== Fatty acyl CoA synthetase (TCDM_11993), Trypanosoma cruzi ==

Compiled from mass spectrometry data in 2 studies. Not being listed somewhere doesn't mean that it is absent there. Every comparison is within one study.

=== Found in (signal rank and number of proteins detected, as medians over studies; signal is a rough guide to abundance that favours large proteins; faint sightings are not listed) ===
  cultured cells (Trypanosoma cruzi with Rattus norvegicus)	#330 of 3100 (1 study)
  cultured cells	#550 of 3400 (2 studies, 290 to 800)

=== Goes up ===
  Trypanosoma cruzi Sylvio X10 metacyclic trypomastigotes purified from culture vs Trypanosoma cruzi Sylvio X10 epimastigotes from axenic culture | metacyclic trypomastigotes vs epimastigotes | 1.8x (n=4)